**Htra2, Serine protease HTRA2, mitochondrial in Rattus norvegicus**

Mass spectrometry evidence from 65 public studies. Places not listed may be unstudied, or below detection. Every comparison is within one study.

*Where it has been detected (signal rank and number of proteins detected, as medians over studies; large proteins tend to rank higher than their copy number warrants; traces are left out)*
atrial cardiomyocytes  rank 780 of 4400 (1 study)
submandibular gland  rank 930 of 4700 (1 study)
left ventricle  rank 1200 of 5400 (1 study)
cultured neuronal cells  rank 1400 of 6300 (1 study)
right ventricle  rank 1300 of 5300 (1 study)
nucleus accumbens  rank 1400 of 5900 (2 studies, 1200 to 1600)
heart  rank 1300 of 4500 (6 studies, 800 to 1900)
heart left ventricle  rank 1200 of 3300 (4 studies, 850 to 1300)
PC12 cells  rank 1300 of 3900 (1 study)
kidney  rank 1700 of 6200 (4 studies, 1600 to 1700)
glomerulus  rank 1700 of 6200 (1 study)
liver  rank 1300 of 3500 (9 studies, middle half 1100 to 1400)
visual cortex  rank 970 of 1900 (1 study)
bone marrow mesenchymal stromal cells  rank 2000 of 7300 (1 study)
NR8383 cells  rank 1800 of 6000 (1 study)
kidney tubules  rank 1800 of 5900 (1 study)
RCS cells  rank 1400 of 3400 (1 study)
cerebellar white matter  rank 1700 of 4900 (1 study)
INS-1E cells  rank 2000 of 6300 (2 studies, 1600 to 2400)
INS-1 cells  rank 1900 of 5000 (1 study)
prostate  rank 1700 of 3900 (1 study)
cerebellum molecular layer  rank 2000 of 5100 (1 study)
frontal cortex  rank 2200 of 5800 (2 studies, 1300 to 3100)
cerebral cortex  rank 1800 of 3900 (1 study)
right atrium  rank 2300 of 5700 (1 study)
medial prefrontal cortex  rank 2100 of 4500 (1 study)
left atrium  rank 2400 of 5600 (1 study)
spinal cord  rank 2600 of 6700 (2 studies, 2200 to 3100)
hippocampus  rank 2200 of 4800 (7 studies, 1700 to 3200)
medial amygdala  rank 2200 of 4500 (1 study)
trigeminal ganglion  rank 2300 of 4800 (1 study)
cardiomyocytes  rank 2300 of 4700 (2 studies, 2000 to 2600)
neocortex  rank 2000 of 3300 (1 study)
primitive heart tube  rank 3000 of 7100 (1 study)
lung  rank 3200 of 7600 (2 studies, 3200 to 3300)
oligodendrocyte precursor cells  rank 2200 of 3400 (1 study)
brain  rank 2400 of 3900 (3 studies, 1800 to 2700)
heart primordium  rank 3500 of 7200 (1 study)
spermatocytes  rank 2900 of 4300 (1 study)
spermatids  rank 2900 of 4200 (1 study)
cortical neurons  rank 3200 of 4700 (1 study)
neurointermediate lobe of pituitary  rank 4700 of 7400 (2 studies, 4200 to 5100)

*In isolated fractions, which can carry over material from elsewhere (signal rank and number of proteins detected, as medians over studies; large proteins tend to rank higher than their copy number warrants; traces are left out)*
INS-1E cells, nucleus  rank 560 of 9300 (1 study)

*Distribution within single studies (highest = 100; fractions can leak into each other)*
left ventricle 100, right ventricle 81, left atrium 29, right atrium 26
kidney 100, lung 30, testis 23
fractions of INS-1E cells: nucleus 100, whole 11, membranes 4, cytoplasm 1

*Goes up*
angiotumoroid (tumor cells plus microvascular fragments) vs tumor cell spheroid, in angiotumoroids of primary rat breast tumor cells co-cultured with adipose-derived microvascular fragments in low-attachment culture vs spheroids of primary rat breast tumor cells grown in low-attachment culture: 1.8-fold (n=4)
angiotumoroid (tumor cells plus microvascular fragments) vs microvascular fragment spheroid, in angiotumoroids of primary rat breast tumor cells co-cultured with adipose-derived microvascular fragments in low-attachment culture vs spheroids of rat adipose-derived microvascular fragments grown in low-attachment culture: 1.9-fold (n=4)
3 days of differentiation vs undifferentiated myoblasts, in membrane-enriched fraction of rat L6 myoblast cell line differentiated into myotubes: 2-fold (n=3)
7-day myotubes vs undifferentiated myoblasts, in membrane-enriched fraction of rat L6 myoblast cell line differentiated into myotubes: 3-fold (n=3)

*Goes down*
Tbx18 transduction vs GFP transduction, in neonatal rat ventricular myocytes in culture: 1.5-fold (n=5)

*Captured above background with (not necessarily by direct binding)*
AKAP2 immunoprecipitation vs control IgG, in anti-AKAP2 immunoprecipitations from primary rat cardiac fibroblasts: quantified only in AKAP2 IP (n=3)

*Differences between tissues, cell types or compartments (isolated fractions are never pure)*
cytoplasm vs total lysate, in Rattus norvegicus INS-1E cells: 32-fold lower (n=3)
membrane fraction vs total lysate, in Rattus norvegicus INS-1E cells: 2.8-fold lower (n=3)
nucleus vs total lysate, in Rattus norvegicus INS-1E cells: 8.7-fold higher (n=3)
left atrium vs left ventricle, in heart tissue of rats: 3.4-fold lower (n=3)
lung vs kidney, in Rattus norvegicus: 3.5-fold lower (n=4)
right atrium vs right ventricle, in heart tissue of rats: 3-fold lower (n=3)
testis vs kidney, in Rattus norvegicus: 4.3-fold lower (n=4)
testis vs liver, in Rattus norvegicus: 2.7-fold lower (n=3)